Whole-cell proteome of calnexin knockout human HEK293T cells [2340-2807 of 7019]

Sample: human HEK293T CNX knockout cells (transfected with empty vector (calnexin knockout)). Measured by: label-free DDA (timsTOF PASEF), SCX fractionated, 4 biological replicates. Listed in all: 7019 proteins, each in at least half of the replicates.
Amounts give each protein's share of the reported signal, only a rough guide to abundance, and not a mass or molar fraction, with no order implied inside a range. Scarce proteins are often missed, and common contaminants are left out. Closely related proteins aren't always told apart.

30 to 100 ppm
gene name	protein
ABCB7	Iron-sulfur clusters transporter ABCB7, mitochondrial
ABCF3	ATP-binding cassette sub-family F member 3
ACADSB	Short/branched chain specific acyl-CoA dehydrogenase, mitochondrial
ACSL1	Long-chain-fatty-acid--CoA ligase 1
ADA	Adenosine deaminase
ADD3	Gamma-adducin
ADPGK	ADP-dependent glucokinase
AFG2A	ATPase family gene 2 protein homolog A
AFG3L2	Mitochondrial inner membrane m-AAA protease component AFG3L2
AGAP3	Arf-GAP with GTPase, ANK repeat and PH domain-containing protein 3
AGFG1	Arf-GAP domain and FG repeat-containing protein 1
AHNAK	Neuroblast differentiation-associated protein AHNAK
AKAP9	A-kinase anchor protein 9
ALDH5A1	Succinate-semialdehyde dehydrogenase, mitochondrial
ALG1	Chitobiosyldiphosphodolichol beta-mannosyltransferase
ANAPC16	Anaphase-promoting complex subunit 16
ANKRD17	Ankyrin repeat domain-containing protein 17
ANKRD28	Serine/threonine-protein phosphatase 6 regulatory ankyrin repeat subunit A
ANO10	Anoctamin-10
AP1S2	AP-1 complex subunit sigma-2
AP3M1	AP-3 complex subunit mu-1
APOL2	Apolipoprotein L2
ARFGAP1	ADP-ribosylation factor GTPase-activating protein 1
ARFGAP2	ADP-ribosylation factor GTPase-activating protein 2
ARFIP2	Arfaptin-2
ARG2	Arginase-2, mitochondrial
ARIH2	E3 ubiquitin-protein ligase ARIH2
ARL2	ADP-ribosylation factor-like protein 2
ARL8A	ADP-ribosylation factor-like protein 8A
ASCC1	Activating signal cointegrator 1 complex subunit 1
ASCC3	Activating signal cointegrator 1 complex subunit 3
ASH2L	Set1/Ash2 histone methyltransferase complex subunit ASH2
ASMTL	Probable bifunctional dTTP/UTP pyrophosphatase/methyltransferase protein
ASPSCR1	Tether containing UBX domain for GLUT4
ATP2B1	Plasma membrane calcium-transporting ATPase 1
ATP6V1D	V-type proton ATPase subunit D
AUP1	Lipid droplet-regulating VLDL assembly factor AUP1
BABAM1	BRISC and BRCA1-A complex member 1
BAG4	BAG family molecular chaperone regulator 4
BCAT2	Branched-chain-amino-acid aminotransferase, mitochondrial
BCS1L	Mitochondrial chaperone BCS1
BLOC1S2	Biogenesis of lysosome-related organelles complex 1 subunit 2
BLVRB	Flavin reductase (NADPH)
BPHL	Serine hydrolase BPHL
BRCA1	Breast cancer type 1 susceptibility protein
BRD2	Bromodomain-containing protein 2
BTAF1	TATA-binding protein-associated factor 172
C9orf78	Splicing factor C9orf78
CA8	Carbonic anhydrase-related protein
CAND2	Cullin-associated NEDD8-dissociated protein 2
CBL	E3 ubiquitin-protein ligase CBL
CCDC22	Coiled-coil domain-containing protein 22
CCDC50	Coiled-coil domain-containing protein 50
CCDC51	Mitochondrial potassium channel
CCDC97	Coiled-coil domain-containing protein 97
CCNA2	Cyclin-A2
CDC20	Cell division cycle protein 20 homolog
CDH2	Cadherin-2
CDK2AP1	Cyclin-dependent kinase 2-associated protein 1
CFAP36	Cilia- and flagella-associated protein 36
CGGBP1	CGG triplet repeat-binding protein 1
CHAC2	Glutathione-specific gamma-glutamylcyclotransferase 2
CHCHD4	Mitochondrial intermembrane space import and assembly protein 40
CHID1	Chitinase domain-containing protein 1
CHMP2B	Charged multivesicular body protein 2b
CHMP3	Charged multivesicular body protein 3
CIAO2B	Cytosolic iron-sulfur assembly component 2B
CISD1	CDGSH iron-sulfur domain-containing protein 1
CLASP1	CLIP-associating protein 1
CLPB	Mitochondrial disaggregase
CMSS1	Protein CMSS1
CNOT10	CCR4-NOT transcription complex subunit 10
CNOT2	CCR4-NOT transcription complex subunit 2
CNOT4	CCR4-NOT transcription complex subunit 4
COG6	Conserved oligomeric Golgi complex subunit 6
COMMD4	COMM domain-containing protein 4
COX6B1	Cytochrome c oxidase subunit 6B1
COX6C	Cytochrome c oxidase subunit 6C
CPSF1	Cleavage and polyadenylation specificity factor subunit 1
CPSF2	Cleavage and polyadenylation specificity factor subunit 2
CRYZL1	Quinone oxidoreductase-like protein 1
CTCF	Transcriptional repressor CTCF
DBR1	Lariat debranching enzyme
DCAF1	DDB1- and CUL4-associated factor 1
DCTN3	Dynactin subunit 3
DDA1	DET1- and DDB1-associated protein 1
DDAH2	Putative hydrolase DDAH2
DDRGK1	DDRGK domain-containing protein 1
DDX19B	ATP-dependent RNA helicase DDX19B
DDX24	ATP-dependent RNA helicase DDX24
DDX49	Probable ATP-dependent RNA helicase DDX49
DDX50	ATP-dependent RNA helicase DDX50
DDX52	Probable ATP-dependent RNA helicase DDX52
DDX54	ATP-dependent RNA helicase DDX54
DHPS	Deoxyhypusine synthase
DHRS7	Dehydrogenase/reductase SDR family member 7
DHX36	ATP-dependent DNA/RNA helicase DHX36
DHX37	Probable ATP-dependent RNA helicase DHX37
DHX38	Pre-mRNA-splicing factor ATP-dependent RNA helicase PRP16
DMD	Dystrophin
DNAAF5	Dynein axonemal assembly factor 5
DNAJB4	DnaJ homolog subfamily B member 4
DNAJC10	DnaJ homolog subfamily C member 10
DNAJC3	DnaJ homolog subfamily C member 3
DNM3	Dynamin-3
DNPEP	Aspartyl aminopeptidase
DOCK7	Dedicator of cytokinesis protein 7
DPF2	Zinc finger protein ubi-d4
DPM1	Dolichol-phosphate mannosyltransferase subunit 1
DRAP1	Dr1-associated corepressor
DSP	Desmoplakin
ECSIT	Evolutionarily conserved signaling intermediate in Toll pathway, mitochondrial
EEA1	Early endosome antigen 1
EEFSEC	Selenocysteine-specific elongation factor
EHBP1	EH domain-binding protein 1
EHD4	EH domain-containing protein 4
EIF4EBP1	Eukaryotic translation initiation factor 4E-binding protein 1
ELOA	Elongin-A
ELOF1	Transcription elongation factor 1 homolog
EMC7	Endoplasmic reticulum membrane protein complex subunit 7
EPHB2	Ephrin type-B receptor 2
EPN1	Epsin-1
EPS15L1	Epidermal growth factor receptor substrate 15-like 1
ERI3	ERI1 exoribonuclease 3
ERMP1	Endoplasmic reticulum metallopeptidase 1
ERN1	Serine/threonine-protein kinase/endoribonuclease IRE1
ESS2	Splicing factor ESS-2 homolog
EXOC2	Exocyst complex component 2
EXOC5	Exocyst complex component 5
EXOC7	Exocyst complex component 7
EXOC8	Exocyst complex component 8
EXOSC6	Exosome complex component MTR3
EXOSC9	Exosome complex component RRP45
EYA3	Protein phosphatase EYA3
FAIM	Fas apoptotic inhibitory molecule 1
FAM3C	Protein FAM3C
FASTKD2	FAST kinase domain-containing protein 2, mitochondrial
FDXR	NADPH:adrenodoxin oxidoreductase, mitochondrial
FHOD1	FH1/FH2 domain-containing protein 1
FKBP10	Peptidyl-prolyl cis-trans isomerase FKBP10
FKBP15	FK506-binding protein 15
FKBP7	Peptidyl-prolyl cis-trans isomerase FKBP7
FNTB	Protein farnesyltransferase subunit beta
FTL	Ferritin light chain
FXR2	RNA-binding protein FXR2
GABARAPL2	Gamma-aminobutyric acid receptor-associated protein-like 2
GAMT	Guanidinoacetate N-methyltransferase
GBA1	Lysosomal acid glucosylceramidase
GCFC2	Intron Large complex component GCFC2
GFM2	Ribosome-releasing factor 2, mitochondrial
GID4	Glucose-induced degradation protein 4 homolog
GLA	Alpha-galactosidase A
GLDC	Glycine dehydrogenase (decarboxylating), mitochondrial
GLG1	Golgi apparatus protein 1
GNA13	Guanine nucleotide-binding protein subunit alpha-13
GNB4	Guanine nucleotide-binding protein subunit beta-4
GOSR1	Golgi SNAP receptor complex member 1
GOSR2	Golgi SNAP receptor complex member 2
GPD1L	Glycerol-3-phosphate dehydrogenase 1-like protein
GTF2A1	Transcription initiation factor IIA subunit 1
GTF3C2	General transcription factor 3C polypeptide 2
GUK1	Guanylate kinase
H2AX/H2AC1/H2AC21	Histone H2AX
HAGH	Hydroxyacylglutathione hydrolase, mitochondrial
HAUS1	HAUS augmin-like complex subunit 1
HDGFL2	Hepatoma-derived growth factor-related protein 2
HEATR1	HEAT repeat-containing protein 1
HGH1	Protein HGH1 homolog
HIBADH	3-hydroxyisobutyrate dehydrogenase, mitochondrial
HIKESHI	Protein Hikeshi
HIRIP3	HIRA-interacting protein 3
HS1BP3	HCLS1-binding protein 3
HSP90AB4P	Putative heat shock protein HSP 90-beta 4
IAH1	Isoamyl acetate-hydrolyzing esterase 1 homolog
ID4	DNA-binding protein inhibitor ID-4
IDI1	Isopentenyl-diphosphate Delta-isomerase 1
IFI30	Gamma-interferon-inducible lysosomal thiol reductase
IFIT5	Interferon-induced protein with tetratricopeptide repeats 5
IFT46	Intraflagellar transport protein 46 homolog
IGBP1	Immunoglobulin-binding protein 1
IL6ST	Interleukin-6 receptor subunit beta
ILK	Scaffold protein ILK
ILVBL	2-hydroxyacyl-CoA lyase 2
INTS14	Integrator complex subunit 14
INTS9	Integrator complex subunit 9
IRF3	Interferon regulatory factor 3
ITCH	E3 ubiquitin-protein ligase Itchy homolog
IWS1	Protein IWS1 homolog
KANK1	KN motif and ankyrin repeat domain-containing protein 1
KDELR1	ER lumen protein-retaining receptor 1
KIF22	Kinesin-like protein KIF22
KIF23	Kinesin-like protein KIF23
KIF2C	Kinesin-like protein KIF2C
KIFC1	Kinesin-like protein KIFC1
KRR1	KRR1 small subunit processome component homolog
KRT18	Keratin, type I cytoskeletal 18
KTI12	Protein KTI12 homolog
LAMP1	Lysosome-associated membrane glycoprotein 1
LAMTOR1	Ragulator complex protein LAMTOR1
LCLAT1	Lysocardiolipin acyltransferase 1
LGALS1	Galectin-1
LGMN	Legumain
LIG1	DNA ligase 1
LIMD1	LIM domain-containing protein 1
LIMD2	LIM domain-containing protein 2
LRBA	Lipopolysaccharide-responsive and beige-like anchor protein
LRRC41	Leucine-rich repeat-containing protein 41
LRRC42	Leucine-rich repeat-containing protein 42
LYPLAL1	Lysophospholipase-like protein 1
MAD1L1	Mitotic spindle assembly checkpoint protein MAD1
MAEA	E3 ubiquitin-protein transferase MAEA
MAP1A	Microtubule-associated protein 1A
MAP2K2	Dual specificity mitogen-activated protein kinase kinase 2
MAP4K4	Mitogen-activated protein kinase kinase kinase kinase 4
MAVS	Mitochondrial antiviral-signaling protein
MAX	Protein max
MBNL1	Muscleblind-like protein 1
MED13	Mediator of RNA polymerase II transcription subunit 13
MEMO1	Protein MEMO1
MGAT2	Alpha-1,6-mannosyl-glycoprotein 2-beta-N-acetylglucosaminyltransferase
MIS18A	Protein Mis18-alpha
MKRN2	E3 ubiquitin-protein ligase makorin-2
MLEC	Malectin
MMAB	Corrinoid adenosyltransferase MMAB
MNAT1	CDK-activating kinase assembly factor MAT1
MORF4L1	Mortality factor 4-like protein 1
MPHOSPH6	M-phase phosphoprotein 6
MPP2	MAGUK p55 subfamily member 2
MRPL11	Large ribosomal subunit protein uL11m
MRPL13	Large ribosomal subunit protein uL13m
MRPL19	Large ribosomal subunit protein bL19m
MRPL21	Large ribosomal subunit protein bL21m
MRPL28	Large ribosomal subunit protein bL28m
MRPL38	Large ribosomal subunit protein mL38
MRPL43	Large ribosomal subunit protein mL43
MRPL47	Large ribosomal subunit protein uL29m
MRPL51	Large ribosomal subunit protein mL51
MRPL52	Large ribosomal subunit protein mL52
MRPL53	Large ribosomal subunit protein mL53
MRPS2	Small ribosomal subunit protein uS2m
MRPS23	Small ribosomal subunit protein mS23
MRPS33	Small ribosomal subunit protein mS33
MRPS34	Small ribosomal subunit protein mS34
MRRF	Ribosome-recycling factor, mitochondrial
MRTFA	Myocardin-related transcription factor A
MSI2	RNA-binding protein Musashi homolog 2
MTHFS	5-formyltetrahydrofolate cyclo-ligase
MTPAP	Poly(A) RNA polymerase, mitochondrial
MTRR	Methionine synthase reductase
MYCBP2	E3 ubiquitin-protein ligase MYCBP2
MYO1B	Unconventional myosin-Ib
MYO1C	Unconventional myosin-Ic
MYO1D	Unconventional myosin-Id
N4BP1	NEDD4-binding protein 1
NAA40	N-alpha-acetyltransferase 40
NABP2	SOSS complex subunit B1
NANP	N-acylneuraminate-9-phosphatase
NCAPD3	Condensin-2 complex subunit D3
NCAPH2	Condensin-2 complex subunit H2
NCOA5	Nuclear receptor coactivator 5
NDUFB6	NADH dehydrogenase [ubiquinone] 1 beta subcomplex subunit 6
NECAP2	Adaptin ear-binding coat-associated protein 2
NENF	Neudesin
NFATC2IP	NFATC2-interacting protein
NFU1	NFU1 iron-sulfur cluster scaffold homolog, mitochondrial
NFXL1	NF-X1-type zinc finger protein NFXL1
NIBAN2	Protein Niban 2
NISCH	Nischarin
NIT1	Deaminated glutathione amidase
NOC3L	Nucleolar complex protein 3 homolog
NOC4L	Nucleolar complex protein 4 homolog
NOM1	Nucleolar MIF4G domain-containing protein 1
NOSIP	Nitric oxide synthase-interacting protein
NUB1	NEDD8 ultimate buster 1
NUBP1	Cytosolic Fe-S cluster assembly factor NUBP1
NUDCD1	NudC domain-containing protein 1
NUDT2	Bis(5'-nucleosyl)-tetraphosphatase [asymmetrical]
NUDT9	ADP-ribose pyrophosphatase, mitochondrial
NUP188	Nucleoporin NUP188
NUP58	Nucleoporin p58/p45
NXT1	NTF2-related export protein 1
ODR4	Protein odr-4 homolog
OGFR	Opioid growth factor receptor
ORC2	Origin recognition complex subunit 2
ORC5	Origin recognition complex subunit 5
OSBPL9	Oxysterol-binding protein-related protein 9
OSTF1	Osteoclast-stimulating factor 1
OVCA2	Esterase OVCA2
PAAF1	Proteasomal ATPase-associated factor 1
PABIR1	PPP2R1A-PPP2R2A-interacting phosphatase regulator 1
PALS2	Protein PALS2
PAM16	Mitochondrial import inner membrane translocase subunit TIM16
PARG	Poly(ADP-ribose) glycohydrolase
PCBD1	Pterin-4-alpha-carbinolamine dehydratase
PCYOX1	Prenylcysteine oxidase 1
PCYT1A	Choline-phosphate cytidylyltransferase A
PDCD11	Protein RRP5 homolog
PDCL3	Phosducin-like protein 3
PDE4DIP	Myomegalin
PDLIM2	PDZ and LIM domain protein 2
PDPR	Pyruvate dehydrogenase phosphatase regulatory subunit, mitochondrial
PES1	Pescadillo homolog
PEX3	Peroxisomal biogenesis factor 3
PI4K2A	Phosphatidylinositol 4-kinase type 2-alpha
PIAS3	E3 SUMO-protein ligase PIAS3
PIK3R1	Phosphatidylinositol 3-kinase regulatory subunit alpha
PIR	Pirin
PLCB3	1-phosphatidylinositol 4,5-bisphosphate phosphodiesterase beta-3
PLOD1	Procollagen-lysine,2-oxoglutarate 5-dioxygenase 1
PLXNA1	Plexin-A1
PM20D2	Xaa-Arg dipeptidase
POGZ	Pogo transposable element with ZNF domain
POLD2	DNA polymerase delta subunit 2
POLR1A	DNA-directed RNA polymerase I subunit RPA1
POLR2B	DNA-directed RNA polymerase II subunit RPB2
POLR2F	DNA-directed RNA polymerases I, II, and III subunit RPABC2
POMK	Protein O-mannose kinase
PON2	Serum paraoxonase/arylesterase 2
PPP1R2/PPP1R2B	Protein phosphatase inhibitor 2
PPP3CA	Protein phosphatase 3 catalytic subunit alpha
PPP3R1	Calcineurin subunit B type 1
PPP4C	Serine/threonine-protein phosphatase 4 catalytic subunit
PPP4R2	Serine/threonine-protein phosphatase 4 regulatory subunit 2
PREPL	Prolyl endopeptidase-like
PRMT7	Protein arginine N-methyltransferase 7
PRXL2A	Peroxiredoxin-like 2A
PSMD9	26S proteasome non-ATPase regulatory subunit 9
PTK2	Focal adhesion kinase 1
PUM2	Pumilio homolog 2
PXN	Paxillin
RAB5B	Ras-related protein Rab-5B
RACGAP1	Rac GTPase-activating protein 1
RANBP9	Ran-binding protein 9
RAP2C	Ras-related protein Rap-2c
RBBP5	Retinoblastoma-binding protein 5
RBM28	RNA-binding protein 28
RBM7	RNA-binding protein 7
RBMX	RNA-binding motif protein, X chromosome
RECQL	ATP-dependent DNA helicase Q1
RHEB	GTP-binding protein Rheb
RHOT2	Mitochondrial Rho GTPase 2
RIC8A	Chaperone Ric-8A
RINT1	RAD50-interacting protein 1
RIOK1	Serine/threonine-protein kinase RIO1
RIPK1	Receptor-interacting serine/threonine-protein kinase 1
RNASEL	2-5A-dependent ribonuclease
RNGTT	mRNA-capping enzyme
RPAP1	RNA polymerase II-associated protein 1
RPS6KB1	Ribosomal protein S6 kinase beta-1
RPUSD2	Pseudouridylate synthase RPUSD2
RRP15	RRP15-like protein
RRP9	U3 small nucleolar RNA-interacting protein 2
RUFY1	RUN and FYVE domain-containing protein 1
SARM1	NAD(+) hydrolase SARM1
SART1	U4/U6.U5 tri-snRNP-associated protein 1
SCARB2	Lysosome membrane protein 2
SCARF2	Scavenger receptor class F member 2
SCD	Stearoyl-CoA desaturase
SCOC	Short coiled-coil protein
SCPEP1	Retinoid-inducible serine carboxypeptidase
SDE2	Splicing regulator SDE2
SEC24B	Protein transport protein Sec24B
SEC61A1	Protein transport protein Sec61 subunit alpha isoform 1
SEC61G	Protein transport protein Sec61 subunit gamma
SEH1L	Nucleoporin SEH1
SELENOF	Selenoprotein F
SERPINB6	Serpin B6
SETD3	Actin-histidine N-methyltransferase
SFSWAP	Splicing factor, suppressor of white-apricot homolog
SGTB	Small glutamine-rich tetratricopeptide repeat-containing protein beta
SHPK	Sedoheptulokinase
SHQ1	Protein SHQ1 homolog
SKIC2	Superkiller complex protein 2
SLC27A4	Long-chain fatty acid transport protein 4
SLC39A14	Metal cation symporter ZIP14
SMAP1	Stromal membrane-associated protein 1
SMARCA5	SWI/SNF-related matrix-associated actin-dependent regulator of chromatin subfamily A member 5
SMARCC2	SWI/SNF complex subunit SMARCC2
SMARCE1	SWI/SNF-related matrix-associated actin-dependent regulator of chromatin subfamily E member 1
SMC6	Structural maintenance of chromosomes protein 6
SMCHD1	Structural maintenance of chromosomes flexible hinge domain-containing protein 1
SMPD4	Sphingomyelin phosphodiesterase 4
SNF8	Vacuolar-sorting protein SNF8
SNX1	Sorting nexin-1
SNX17	Sorting nexin-17
SNX27	Sorting nexin-27
SNX30	Sorting nexin-30
SNX9	Sorting nexin-9
SOAT1	Sterol O-acyltransferase 1
SP1	Transcription factor Sp1
SPCS3	Signal peptidase complex subunit 3
SPECC1	Cytospin-B
SPECC1L	Cytospin-A
SPNS1	Protein spinster homolog 1
SRRD	SRR1-like protein
STRN4	Striatin-4
STX5	Syntaxin-5
STX7	Syntaxin-7
STXBP2	Syntaxin-binding protein 2
STXBP3	Syntaxin-binding protein 3
SUMF2	Inactive C-alpha-formylglycine-generating enzyme 2
SUZ12	Polycomb protein SUZ12
SYF2	Pre-mRNA-splicing factor SYF2
TADA2A	Transcriptional adapter 2-alpha
TAF10	Transcription initiation factor TFIID subunit 10
TBC1D15	TBC1 domain family member 15
TBL1XR1	F-box-like/WD repeat-containing protein TBL1XR1
TBRG4	FAST kinase domain-containing protein 4
TCAF1	TRPM8 channel-associated factor 1
TELO2	Telomere length regulation protein TEL2 homolog
TEX264	Testis-expressed protein 264
TFIP11	Tuftelin-interacting protein 11
THOC6	THO complex subunit 6
TIMELESS	Protein timeless homolog
TIMM17B	Mitochondrial import inner membrane translocase subunit Tim17-B
TLE1	Transducin-like enhancer protein 1
TLK2	Serine/threonine-protein kinase tousled-like 2
TMA16	Translation machinery-associated protein 16
TMED4	Transmembrane emp24 domain-containing protein 4
TMEM115	Transmembrane protein 115
TMEM205	Transmembrane protein 205
TNPO2	Transportin-2
TOLLIP	Toll-interacting protein
TPD52	Tumor protein D52
TPMT	Thiopurine S-methyltransferase
TRAFD1	TRAF-type zinc finger domain-containing protein 1
TRAPPC3	Trafficking protein particle complex subunit 3
TRMT5	tRNA (guanine(37)-N(1))-methyltransferase
TSG101	Tumor susceptibility gene 101 protein
TTC27	Tetratricopeptide repeat protein 27
TTC38	Tetratricopeptide repeat protein 38
TUBB3	Tubulin beta-3 chain
TUBB4A	Tubulin beta-4A chain
TXNDC9	Thioredoxin domain-containing protein 9
UAP1	UDP-N-acetylhexosamine pyrophosphorylase
UBE2H	Ubiquitin-conjugating enzyme E2 H
UBFD1	Ubiquitin domain-containing protein UBFD1
UBL4A	Ubiquitin-like protein 4A
UBR5	E3 ubiquitin-protein ligase UBR5
UBR7	Putative E3 ubiquitin-protein ligase UBR7
UQCC2	Ubiquinol-cytochrome c reductase complex assembly factor 2
URB1	Nucleolar pre-ribosomal-associated protein 1
USP16	Ubiquitin carboxyl-terminal hydrolase 16
USP24	Ubiquitin carboxyl-terminal hydrolase 24
USP28	Ubiquitin carboxyl-terminal hydrolase 28
UTRN	Utrophin
VCPIP1	Deubiquitinating protein VCPIP1
VPS11	Vacuolar protein sorting-associated protein 11 homolog
VPS37B	Vacuolar protein sorting-associated protein 37B
VPS45	Vacuolar protein sorting-associated protein 45
VTI1A	Vesicle transport through interaction with t-SNAREs homolog 1A
WARS2	Tryptophan--tRNA ligase, mitochondrial
WASL	Actin nucleation-promoting factor WASL
WDR18	WD repeat-containing protein 18
WDR4	tRNA (guanine-N(7)-)-methyltransferase non-catalytic subunit WDR4
WDR43	WD repeat-containing protein 43
WDR55	WD repeat-containing protein 55
YAP1	Transcriptional coactivator YAP1
YKT6	Synaptobrevin homolog YKT6
YTHDF1	YTH domain-containing family protein 1
YY1	Transcriptional repressor protein YY1
ZBTB11	Zinc finger and BTB domain-containing protein 11
ZC3H11A	Zinc finger CCCH domain-containing protein 11A
ZC3H8	Zinc finger CCCH domain-containing protein 8
ZCCHC8	Zinc finger CCHC domain-containing protein 8
ZFYVE16	Zinc finger FYVE domain-containing protein 16
ZNF346	Zinc finger protein 346
ZNF598	E3 ubiquitin-protein ligase ZNF598